PCDHGC5 – Protocadherin gamma-C5, Homo sapiens

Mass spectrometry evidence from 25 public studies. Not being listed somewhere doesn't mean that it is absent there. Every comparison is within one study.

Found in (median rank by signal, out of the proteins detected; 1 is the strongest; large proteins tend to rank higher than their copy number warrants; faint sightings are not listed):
- cerebrospinal fluid — no. 540 of 990 (14 studies, middle half 440 to 600)
- urine — no. 820 of 1900 (2 studies, 810 to 830)
- dentate gyrus — no. 2800 of 4900 (1 study)
- temporal cortex — no. 3500 of 5300 (1 study)
- prefrontal cortex — no. 4700 of 8500 (1 study)

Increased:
- CHIR99021 vs untreated — concentrated conditioned medium of human bone marrow-derived multipotent stromal cells cultured in serum-free medium — 2.1-fold (n=4)
- CKD stage 5 vs healthy controls — urine of adult people — 2-fold (n=6)
- reconditioning with whole blood vs decellularized — tissue-engineered human veins — 2.4-fold (n=15)

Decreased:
- LPS (24 h) vs untreated — differentiated polarized monolayers of human ARPE-19 cells — 1.3-fold (n=3)
- vaccinia virus infection (18 h) vs mock — human HFFF-TERT fibroblasts, cell-surface glycoprotein enrichment — 4-fold (n=2)

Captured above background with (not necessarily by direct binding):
- nanoparticle set B enrichment vs no nanoparticles — human cerebrospinal fluid peptides in the flow-through of mixed-mode anion exchange glycopeptide enrichment — 5-fold (n=2)

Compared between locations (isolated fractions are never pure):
- density fraction 7 (mitochondria-enriched EVs) vs fraction 4 (endo-lysosomal-enriched EVs) — extracellular vesicles isolated by density gradient from postmortem brain tissue of individuals with Alzheimer's disease — 2-fold lower (n=8)